Mus musculus AT-rich interactive domain-containing protein 5A (Arid5a)

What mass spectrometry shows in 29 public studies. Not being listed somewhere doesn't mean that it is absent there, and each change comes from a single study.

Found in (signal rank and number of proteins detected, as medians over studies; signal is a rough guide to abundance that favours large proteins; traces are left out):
primary neurons | rank 1100 of 9200 (1 study)
Th2 cells | rank 2000 of 7200 (2 studies, 1400 to 2700)
lymph node T cells | rank 2400 of 7000 (1 study)
Th17 cells | rank 2300 of 6000 (1 study)
skeletal muscle | rank 2300 of 4600 (1 study)
NIH-3T3 cells | rank 3500 of 6800 (1 study)
T cells | rank 3900 of 7400 (1 study)
CD4+ T cells | rank 4000 of 7100 (4 studies, 3400 to 4800)
cytotoxic T cells | rank 4400 of 6800 (3 studies, 4400 to 4600)
CD8+ T cells | rank 4400 of 6700 (6 studies, 670 to 5500)
B cells | rank 4900 of 7500 (1 study)

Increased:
splenic CD23+ B cells from mice, purified and stimulated in vitro; TLR9 ligand added vs none, in wild-type B cells stimulated with anti-IgM and anti-CD40: 3.4x (n=4)
splenic CD23+ B cells from mice, purified and stimulated in vitro; TLR9 ligand added vs none, in Rock1 knockout B cells stimulated with anti-IgM and anti-CD40: 3.8x (n=4)
B cells purified from lymph nodes of adult C57BL/6 mice; anti-CD40 + IL-4 (40 h) vs naive: 9.5x (n=3)
MutuDC dendritic cell line from mouse; CpG vs mock: quantified only in CpG (n=3)

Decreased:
B cells purified from lymph nodes of adult C57BL/6 mice; anti-IgM (40 h) vs naive: 2.3x (n=3)

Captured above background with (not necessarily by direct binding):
anti-HA pull-downs from mouse B3 pre-B cells; HA-IKZF1 wild-type pull-down vs control cells pull-down: 47x (n=3)
BCR-ABL1 transformed mouse pre-B leukemia cells expressing Ikzf1 and Ikzf3 (non-targeting control CRISPR), anti-beta-catenin pull-downs vs BCR-ABL1 transformed mouse pre-B leukemia cells expressing Ikzf1 and Ikzf3 (non-targeting control CRISPR), anti-IgG control pull-downs; anti-beta-catenin pull-down vs IgG control pull-down, in wild-type cells: quantified only in WT beta-catenin IP (n=3)

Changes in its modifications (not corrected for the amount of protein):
S223 phosphorylation (Q3U108): ULK1/ULK2 double knockout mouse embryonic fibroblasts; HBSS starvation (1 h) vs fed DMEM, in ULK1-re-expressing cells: 1.7x lower (n=5)
S24 phosphorylation (Q3U108): ULK1/ULK2 double knockout mouse embryonic fibroblasts; HBSS starvation (1 h) vs fed DMEM, in ULK1-re-expressing cells: 1.7x lower (n=5)
S24 phosphorylation (Q3U108): hippocampus of adult male C57BL/6N mice; pilocarpine-induced status epilepticus vs mock treatment, both 4 h after, diazepam given to both: 1.9x higher (n=4)
S24 phosphorylation (Q3U108): hippocampus of adult male C57BL/6N mice; pilocarpine-induced status epilepticus vs mock treatment, both 24 h after, diazepam given to both: 1.5x higher (n=4)
S283 phosphorylation (Q3U108): quiescent primary lung fibroblasts from mice, grown to confluence in culture; 32 °C vs 37 °C, both in 350 mOsm/l medium: 1.9x higher (n=2)
S433 phosphorylation (Q3U108): ULK1/ULK2 double knockout mouse embryonic fibroblasts; HBSS starvation (1 h) vs fed DMEM, in ULK1-re-expressing cells: 1.6x lower (n=5)
S458 phosphorylation (Q3U108): ULK1/ULK2 double knockout mouse embryonic fibroblasts; HBSS starvation (1 h) vs fed DMEM, in ULK1-re-expressing cells: 1.9x lower (n=5)